PSRC1 – Proline/serine-rich coiled-coil protein 1 in Homo sapiens [Q6PGN9]

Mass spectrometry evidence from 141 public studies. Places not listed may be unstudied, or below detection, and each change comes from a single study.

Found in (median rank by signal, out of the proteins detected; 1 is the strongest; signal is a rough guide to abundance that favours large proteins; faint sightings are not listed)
Flp-In T-REx 293 cells	#2900 of 8300 (1 study)
neural progenitor cells	#2900 of 7500 (2 studies, 1800 to 4100)
A431 cells	#3100 of 8000 (2 studies, 2800 to 3400)
neural stem cells	#3300 of 8400 (2 studies, 2400 to 4100)
LS180 cells	#3800 of 11000 (1 study)
trophectoderm-like cells	#3600 of 8600 (1 study)
LPS141 cells	#3200 of 6600 (1 study)
iPSC-derived cardiomyocyte differentiation culture	#2600 of 4400 (1 study)
NCI-H23 cells	#3100 of 6100 (2 studies, 1600 to 4700)
pluripotent stem cells	#3100 of 5600 (1 study)
1321N1 cells	#4300 of 11000 (1 study)
OVCAR-8 cells	#3400 of 6600 (1 study)
induced pluripotent stem cells	#3900 of 7800 (10 studies, middle half 2800 to 4100)
HEK293 cells	#3800 of 7100 (7 studies, 340 to 5400)
HAP1 cells	#4000 of 7600 (5 studies, 3300 to 5000)
QBI-293 cells	#3900 of 7000 (1 study)
embryonic stem cells	#4200 of 8100 (4 studies, 3700 to 5700)
SK-MEL-2 cells	#3800 of 6600 (1 study)
breast	#3600 of 5900 (1 study)
MDA-MB-468 cells	#5000 of 11000 (1 study)
hESC-derived organoids	#4100 of 7200 (1 study)
colon organoids	#4200 of 7500 (1 study)
HEK293T cells	#4500 of 8500 (6 studies, 2700 to 5500)
2-cell embryo	#3800 of 6100 (1 study)
iPSC-derived cardiomyocytes	#5300 of 11000 (1 study)
K562 cells	#4400 of 7700 (8 studies, middle half 3800 to 4600)
HCT116 cells	#5300 of 11000 (1 study)
KM12 cells	#4200 of 6700 (1 study)
germinal vesicle oocytes	#4100 of 6000 (1 study)
NCI-H660 cells	#5100 of 9500 (1 study)
H460 cells	#4300 of 6500 (1 study)
MDA-MB-231 cells	#4300 of 6400 (1 study)
MFM223 and MDA-MB-231 cells	#4500 of 6900 (1 study)
T-REx-293 cells	#5100 of 8900 (1 study)
U937 cells	#4700 of 7300 (1 study)
foreskin fibroblasts	#5200 of 9000 (1 study)
SUM159PT cells	#4800 of 7200 (1 study)
A549 cells	#5100 of 8100 (2 studies, 4900 to 5300)
embryoid bodies	#4800 of 7200 (1 study)
NCI-H2030 cells	#5100 of 7900 (1 study)
HEK293 Flp-In cells	#5300 of 8400 (1 study)
cancer cell lines	#4900 of 7300 (1 study)
iPSC-derived dopaminergic neurons	#5400 of 8800 (1 study)
HT-1080 cells	#5500 of 8900 (1 study)
MCF7 cells	#5500 of 8900 (1 study)
SW480 cells	#5200 of 7800 (2 studies, 4300 to 6000)
Jurkat cells	#5400 of 8300 (2 studies, 4400 to 6300)
U2OS cells	#5600 of 8700 (3 studies, 4800 to 5800)
BT-20 cells	#5400 of 8100 (1 study)
KCNR cells	#5700 of 8700 (1 study)
SK-MEL-28 cells	#6500 of 11000 (1 study)
KYSE-270 cells	#5700 of 8300 (1 study)
LNCaP cells	#6000 of 8800 (1 study)
SH-SY5Y cells	#6100 of 9000 (4 studies, 5800 to 6500)
Huh7 cells	#7200 of 10000 (2 studies, 6800 to 7500)

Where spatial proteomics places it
nucleus (UniProt gives cytoplasm and cytoskeleton)	U2OS cells
microtubule cytoskeleton	HEK293 cells

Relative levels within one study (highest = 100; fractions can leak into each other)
HCC1937 cells 100, HCC1569 cells 89, BT-549 cells 88, LCC2 cells 84, down to SK-BR-3 cells 56
HCC1937 cells 100, BT-549 cells 74, MDA-MB-468 cells 58, HCC1599 cells 46, down to SUM185PE cells 28
embryonic stem cells 100, embryoid bodies 75, foreskin fibroblasts 53
A431 cells 100, LPS141 cells 40, NCI-H2030 cells 36, SK-MEL-2 cells 29, down to MCF7 cells 9
fractions of neural stem cells: nucleus 100, whole 40, cytosol 35

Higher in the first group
IFNγ vs untreated — human HAP1 wild-type cells — 2.4-fold (n=3)
IFNγ vs untreated, in TAP2 knockout cells — human HAP1 TAP2 knockout cells — 2.3-fold (n=3)
CB093 (24 h) vs DMSO — human HCT-116 colon cancer cells — 1.6-fold (n=4)
COX6B1 knockout vs wild type — human HEK293 cells — 3.3-fold (n=3)
chronic heat stress 39 °C for 1 day vs 37 °C, wild type — human HEK293T cells — 2-fold (n=3)
chronic heat stress 39 °C for 4 days vs 37 °C, wild type — human HEK293T cells — 2.4-fold (n=3)
chronic heat stress 39 °C for 1 day vs 37 °C, Hsp90α knockout — human HEK293T cells — 1.8-fold (n=3)
MLN4924 vs DMSO in complete medium — human HEK293T cells — 3.3-fold (n=4)
MG132 vs DMSO in cysteine-free medium — human HEK293T cells — 1.6-fold (n=4)
MLN4924 vs DMSO in cysteine-free medium — human HEK293T cells — 2.5-fold (n=4)
iPSC 201B7 vs parental dermal fibroblasts — human induced pluripotent stem cells 201B7 vs human dermal fibroblasts HDF1388 in culture — quantified only in iPSC (n=3)
large cell neuroendocrine carcinoma vs adenocarcinoma — early-stage non-small cell lung cancer tumours — 1.9-fold (n=10)
DOT1L inhibitor plus EZH2 inhibitor vs DMSO — human OCI-Ly8 diffuse large B cell lymphoma cells — quantified only in Combination (n=4)
day 3 vs day 0 of neuronal induction, 2D culture — human ReNcell neural stem cells differentiated into neurons — 1.7-fold (n=2)
day 8 vs day 0 of neuronal induction, 2D culture — human ReNcell neural stem cells differentiated into neurons — 1.7-fold (n=2)

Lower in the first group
gemcitabine (20 nM, 24 h) vs untreated — human A375 melanoma cells — 1.7-fold (n=3)
vemurafenib (24 h) vs untreated — human A375 melanoma cells — 2.2-fold (n=3)
riboflavin-deficient vs 1 µM riboflavin medium, 144 h — human A375 melanoma cells — quantified only in riboflavin 144 h (n=5)
gefitinib (48 h) vs untreated, both with control siRNA — human A431 epidermoid carcinoma cells — 1.5-fold (n=3)
doxycycline-induced EWSR1-FLI1 knockdown vs untreated — human A673 Ewing sarcoma cells with doxycycline-inducible EWSR1-FLI1 shRNA — 2.1-fold (n=3)
alpha variant SARS-CoV-2 (3 days) vs not infected — human Calu-3 lung adenocarcinoma cells — 1.4-fold (n=3)
ancestral SARS-CoV-2 (7 days) vs UV-inactivated ancestral virus — human Calu-3 lung adenocarcinoma cells — 1.3-fold (n=3)
ancestral SARS-CoV-2 (7 days) vs not infected — human Calu-3 lung adenocarcinoma cells — 1.3-fold (n=3)
cortical organoids (IDMA medium) vs undifferentiated iPSCs — 10-week cortical organoids differentiated from human induced pluripotent stem cells vs human induced pluripotent stem cells (UCLiOO017-A-1 line) — quantified only in iPSC (n=3)
covalent PIN1 inhibitor CL71 vs DMSO — cultured human cells — 1.4-fold (n=2)
Torin vs DMSO — cultured human cells (FamB set) — 1.5-fold (n=4)
Torin plus ATR inhibitor vs Torin alone — cultured human cells (FamB set) — 1.6-fold (n=4)
cysteine vs untreated — human cultured cells — 1.6-fold (n=3)
embryoid bodies vs iPSCs — embryoid bodies differentiated from human hi12 iPSCs vs human hi12 induced pluripotent stem cells — 1.3-fold (n=3)
embryoid body differentiation vs undifferentiated stem cells — embryoid bodies differentiated from human H9 embryonic stem cells vs human H9 embryonic stem cells — 1.3-fold (n=3)
embryoid body differentiation vs undifferentiated stem cells — embryoid bodies differentiated from human HS980 embryonic stem cells vs human HS980 embryonic stem cells — 1.6-fold (n=3)
5 µM FRB44 vs untreated — patient-derived GNS166 glioma stem cells cultured as adherent neural stem cell cultures — 2.2-fold (n=4)
5 µM FRB56 vs untreated — patient-derived GNS166 glioma stem cells cultured as adherent neural stem cell cultures — 2.4-fold (n=4)
gefitinib-resistant HCC827/GR vs parental HCC827 — human HCC827 lung adenocarcinoma cells — quantified only in HCC827 parental (n=3)
auxin-induced UPF1 depletion (18 h) vs DMSO — human HCT116 cells with auxin-inducible degron-tagged UPF1 — 1.5-fold (n=5)
hypoxia (1% O2, 1 week) vs normoxia (21% O2) — human HEK293 wild-type cells — 2.1-fold (n=3)
doxycycline-induced SPG7 E409Q vs uninduced (DMSO) — human HEK cells with inducible His-tagged SPG7 — 1.7-fold (n=5)
HBO1 overexpression vs empty vector — human HEK293T cells — quantified only in vector control (n=3)
10-fold excess cysteine vs complete medium (24 h) — human HEK293T cells — 1.8-fold (n=4)
narciclasine (24 h) vs DMSO — human HMC3 microglial cells — 6.2-fold (n=3)
Torin2 (24 h) vs DMSO — human HMC3 microglial cells — 2-fold (n=3)
RSL3 vs vehicle (DMSO) — human HT-1080 fibrosarcoma cells — 1.5-fold (n=3)
PHD2 and GSTP1 double knockout vs control — human HT29 colorectal cancer cells — quantified only in Control (n=3)
10 mM FAC with copper vs untreated — human Huh7 hepatoma cells — 2.2-fold (n=4)
10 mM FAC with copper vs 10 mM FAC alone — human Huh7 hepatoma cells — 1.7-fold (n=4)
replicative senescent vs proliferative — NP-40-insoluble fraction of human IMR90 lung fibroblasts — 1.7-fold (n=4)
replicative senescent vs proliferative, both ATP-supplemented — NP-40-insoluble fraction of human IMR90 lung fibroblasts — 2.1-fold (n=4)
replicative senescent vs proliferative — NP-40-soluble fraction of human IMR90 lung fibroblasts — 2-fold (n=4)
replicative senescent vs proliferative, both ATP-supplemented — NP-40-soluble fraction of human IMR90 lung fibroblasts — 2.2-fold (n=4)
replicative senescent vs proliferative — total lysate of human IMR90 lung fibroblasts — 1.7-fold (n=4)
DMAG-17 (3 days) vs untreated — proliferative early-passage human IMR90 lung fibroblasts — 2.1-fold (n=3)
serum starvation (0.01% FBS, 1 day) vs complete medium — proliferative early-passage human IMR90 lung fibroblasts — 5.9-fold (n=3)
hydrogen peroxide (2 h, lysed 24 h later) vs untreated — proliferative early-passage human IMR90 lung fibroblasts — 6.6-fold (n=3)
replicative senescence vs proliferative cells — human IMR90 lung fibroblasts — 1.7-fold (n=4)
induced hepatocytes vs iPSCs, both control — induced hepatocytes differentiated from human iPSCs in culture vs human induced pluripotent stem cells — quantified only in iPSC control (n=5)
Ngn2-induced neurons (18 days) vs hiPSCs — human hiPSC-derived Ngn2-induced neurons vs human hiPSCs — 11-fold (n=2)
day 2 vs day 0 of neuronal differentiation — H9 human embryonic stem cells differentiating into induced neurons by NGN2 induction — 1.8-fold (n=2)
day 4 vs day 0 of neuronal differentiation — H9 human embryonic stem cells differentiating into induced neurons by NGN2 induction — 4.3-fold (n=2)
day 6 vs day 0 of neuronal differentiation — H9 human embryonic stem cells differentiating into induced neurons by NGN2 induction — 4.1-fold (n=2)
day 8 vs day 0 of neuronal differentiation — H9 human embryonic stem cells differentiating into induced neurons by NGN2 induction — 5.8-fold (n=2); this study has 2 more such comparisons
day 7 of neuronal induction vs undifferentiated iPSCs — human iPSC-derived cells carrying doxycycline-inducible NGN2, cultured feeder-free — quantified only in iPSC (n=3)
day 14 of neuronal induction vs undifferentiated iPSCs — human iPSC-derived cells carrying doxycycline-inducible NGN2, cultured feeder-free — quantified only in iPSC (n=3)
day 17 of differentiation vs day 0 — human induced pluripotent stem cells differentiated into keratinocytes in culture — 4.1-fold (n=5)
day 10 of neuronal differentiation vs undifferentiated iPSCs — human KOLF2.1J iPSCs differentiated into neurons in culture — 1.6-fold (n=5)
day 21 of neuronal differentiation vs undifferentiated iPSCs — human KOLF2.1J iPSCs differentiated into neurons in culture — 1.9-fold (n=5)
day 28 of neuronal differentiation vs undifferentiated iPSCs — human KOLF2.1J iPSCs differentiated into neurons in culture — 2.6-fold (n=5)
day 4 of differentiation vs day 0 iPSCs — human Ff-I01 iPSCs differentiated into hepatocyte-like cells in 2D culture — 3.1-fold (n=2)
day 7 of differentiation vs day 0 iPSCs — human Ff-I01 iPSCs differentiated into hepatocyte-like cells in 2D culture — 3.1-fold (n=3)
day 9 of differentiation vs day 0 iPSCs — human Ff-I01 iPSCs differentiated into hepatocyte-like cells in 2D culture — 3.4-fold (n=3)
day 11 of differentiation vs day 0 iPSCs — human Ff-I01 iPSCs differentiated into hepatocyte-like cells in 2D culture — 4.4-fold (n=3); this study has 3 more such comparisons
erdafitinib-resistant vs parental — human JMSU1 bladder cancer cells — 1.7-fold (n=3)
10 nM R1881 vs ethanol vehicle — human LNCaP cells grown in charcoal-stripped serum medium — 2.1-fold (n=3)
compound T (48 h) vs DMSO — human LNCaP cells — quantified only in LNCaP DMSO (n=3)
day 15 of differentiation vs day 0, wild type — human LUHMES cells differentiated towards neurons in culture — quantified only in WT day 0 (n=3)
long-term estrogen-deprived (LTED) vs parental, both serum-starved and unstimulated — human MCF7 breast cancer cells — 2.7-fold (n=3)
long-term estrogen-deprived (LTED) cells in their own estrogen-free medium vs parental cells in normal medium — human MCF7 breast cancer cells — 2.1-fold (n=3)
long-term estrogen deprivation vs parental regular medium — human MCF7 breast cancer cells — 2.8-fold (n=3)
TR-57 (150 nM, 48 h) vs DMSO vehicle — human MDA-MB-231 triple-negative breast cancer cells — 1.7-fold (n=11)
WEHI-092 (10 µM, 24 h) vs DMSO — human MDA-MB-231 breast cancer cells — 1.8-fold (n=5)
WEHI-092 (6 h) vs DMSO — human MDA-MB-231 breast cancer cells — 2.7-fold (n=5)
WEHI-092 (24 h) vs DMSO — human MDA-MB-231 breast cancer cells — 1.8-fold (n=5)
radioresistant vs parental (radiosensitive) — human MDA-MB-231 triple-negative breast cancer cells — 1.8-fold (n=3)
doxycycline-induced CTTN knockdown vs uninduced — Mel-167 circulating melanoma tumor cell line with doxycycline-inducible CTTN shRNA — 3-fold (n=3)
IFN-γ (24 h) vs no IFN-γ, both with negative control siRNA — human NCI-H1944 lung adenocarcinoma cells — 1.3-fold (n=3)
IFN-γ (48 h) vs no IFN-γ, both with negative control siRNA — human NCI-H1944 lung adenocarcinoma cells — 1.4-fold (n=3)
IFN-γ (24 h) vs no IFN-γ, both with PTP4A1 siRNA — human NCI-H1944 lung adenocarcinoma cells — 2.6-fold (n=3)
IFN-γ (48 h) vs no IFN-γ, both with PTP4A1 siRNA — human NCI-H1944 lung adenocarcinoma cells — 2.6-fold (n=3)
compound T (48 h) vs DMSO — human NCI-H660 cells — 3.4-fold (n=3)
doxycycline-induced CDS2 knockout vs DMSO vehicle — human OMM2.5 uveal melanoma cells expressing Cas9 with a doxycycline-inducible CDS2 sgRNA — 1.9-fold (n=3)
MEK inhibitor (72 h) vs DMSO — human high-grade serous ovarian cancer cells — quantified only in DMSO (n=3)
PRLX-93936 (500 nM, 10 h) vs DMSO — human PANC-1 pancreatic cancer cells — 2.6-fold (n=3)
RMC-7977 (24 h) vs DMSO — human PANC-1 pancreatic cancer cells — 1.8-fold (n=3)
RMC-7977 (168 h) vs DMSO — human PANC-1 pancreatic cancer cells — 1.9-fold (n=3)
sotorasib (3 days) vs DMSO — human pancreatic ductal adenocarcinoma cells — 1.9-fold (n=3)
sotorasib (5 days) vs DMSO — human pancreatic ductal adenocarcinoma cells — 2.3-fold (n=3)
500 nM brequinar (7 days) vs DMSO — human PaTu-8902 pancreatic cancer cells — 1.7-fold (n=3)
5 uM brequinar (7 days) vs DMSO — human PaTu-8902 pancreatic cancer cells — 2.5-fold (n=3)
500 nM brequinar (24 h) vs DMSO — human PaTu-8988T pancreatic cancer cells — 1.3-fold (n=3)
5 uM brequinar (24 h) vs DMSO — human PaTu-8988T pancreatic cancer cells — 1.8-fold (n=3)
doxycycline-induced EWSR1-FLI1 knockdown vs untreated — human RD-ES Ewing sarcoma cells with doxycycline-inducible EWSR1-FLI1 shRNA — 2.2-fold (n=3)
differentiation for 10 days vs undifferentiated, wild type — human SH-SY5Y neuroblastoma cells — quantified only in WT undifferentiated (n=3)
CDS2 knockout vs control sgRNA — human SK-MEL-2 melanoma cells — 1.5-fold (n=4)
hypoxia vs normoxia, both at pH 6.4 — human SW1222 colorectal cancer cells — 2.3-fold (n=3)
40 nM bis-HTE-dd-cGAMP for 18 h vs untreated — human THP-1 monocytic cells — 1.6-fold (n=4)
Nutlin-3a (24 h) vs DMSO, in parental cells — human U2OS osteosarcoma cells — 4.7-fold (n=10)
Nutlin-3a (24 h) vs DMSO, in RFX7 knock-out cells — human U2OS osteosarcoma cells — 3.8-fold (n=10)

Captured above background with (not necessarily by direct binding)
FLAG-SCRIB pull-down vs control pull-down — anti-FLAG pull-downs from human HEK293T cells — quantified only in SCRIB bait (n=9)
TRMT112-BirA* pull-down vs eGFP-BirA* — BioID streptavidin pull-downs from human HEK293T cells — quantified only in TRMT112 WT (n=5)
nucleosome pull-down vs empty beads — streptavidin-bead pull-downs from human HEK293T cell lysate — quantified only in nucleosome (n=3)
Af1521 beads vs empty beads, with wild-type PARP14 expressed — Af1521 macrodomain pull-downs from human HEK293T cells expressing YFP-PARP14 vs empty control-bead pull-downs from human HEK293T cells expressing YFP-PARP14 — quantified only in WT Af1521 (n=5, technical repeats)
HBc-HA pull-down vs empty vector control pull-down — anti-HA pull-downs from human HepG2-NTCP cells transfected with empty vector or HA-tagged hepatitis B virus core protein — quantified only in HBc-HA (n=3)

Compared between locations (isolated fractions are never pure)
foreskin fibroblasts vs H9 embryonic stem cells — Homo sapiens — 1.8-fold lower (n=3)
nucleus vs whole cell input — human neural stem cells — 2.5-fold higher (n=4)
nucleus vs cytosol — human neural stem cells — 2.8-fold higher (n=4)

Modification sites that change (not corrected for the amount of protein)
S122 phosphorylation (Q6PGN9): 10% serum (10 min) vs untreated — human cardiac myocytes (HCM) in culture — 4.4-fold lower (n=4)
S122 phosphorylation (Q6PGN9): glucagon vs vehicle — human hepatocellular carcinoma cells, phosphopeptide-enriched — quantified only in glucagon (n=4)
S122 phosphorylation (Q6PGN9): MRTX1257 (24 h) vs DMSO — human MIA PaCa-2 pancreatic cancer cells — 1.8-fold lower (n=4)
S122 phosphorylation (Q6PGN9): brigatinib (2.5 µM, 24 h) vs untreated — human OVCAR-8 ovarian cancer cells — 1.6-fold higher (n=3)
S140 phosphorylation (Q6PGN9): 10% serum (10 min) vs untreated — human DLD-1 cells — 7.4-fold lower (n=4)
S140 phosphorylation (Q6PGN9): cisplatin for 24 h vs untreated, V5-CT45 cells — human OVCAR5 ovarian cancer cells — 2.3-fold higher (n=4)
S150 phosphorylation (Q6PGN9): MRTX1257 (24 h) vs DMSO — human NCI-H358 lung cancer cells — 1.9-fold lower (n=4)
S150 phosphorylation (Q6PGN9): MRTX1257 (24 h) vs DMSO — human MIA PaCa-2 pancreatic cancer cells — 2.7-fold lower (n=4)
S150 phosphorylation (Q6PGN9): MRTX1257 (24 h) vs DMSO — human SW837 colorectal cancer cells — 1.4-fold lower (n=4)
S175 phosphorylation (Q6PGN9): 10% serum (10 min) vs untreated — human DLD-1 cells — 13-fold higher (n=4)
S175 phosphorylation (Q6PGN9): 10% serum (10 min) vs untreated — human ML-1 cells — 11-fold lower (n=4)
S186 phosphorylation (Q6PGN9): MRTX1257 (24 h) vs DMSO — human MIA PaCa-2 pancreatic cancer cells — 1.7-fold lower (n=4)
S65 phosphorylation (Q6PGN9): copanlisib plus subasumstat (24 h) vs vehicle control (24 h) — human pancreatic ductal adenocarcinoma cells — 1.7-fold lower (n=3)
S65 and/or S70 phosphorylation (Q6PGN9): 10 µM ALGERNON (72 h) vs untreated — human U251 glioblastoma cells — 2-fold higher (n=4)
S70 phosphorylation (Q6PGN9): MRTX1257 (24 h) vs DMSO — human MIA PaCa-2 pancreatic cancer cells — 1.6-fold lower (n=4)
S70 phosphorylation (Q6PGN9): copanlisib (24 h) vs vehicle control (24 h) — human pancreatic ductal adenocarcinoma cells — 2.2-fold lower (n=3)
S70 phosphorylation (Q6PGN9): copanlisib plus subasumstat (24 h) vs vehicle control (24 h) — human pancreatic ductal adenocarcinoma cells — 2.3-fold lower (n=3)
S70 phosphorylation (Q6PGN9): okadaic acid vs untreated — human retinal pigment epithelial cells — 2.8-fold lower (n=3)
T116 phosphorylation (Q6PGN9): 10% serum (10 min) vs untreated — human HaCaT cells — 3.5-fold higher (n=4)
T116 phosphorylation (Q6PGN9): 8 days vs 0 min of differentiation — human pluripotent stem cells differentiating into cerebral organoids — 1.4-fold higher (n=4)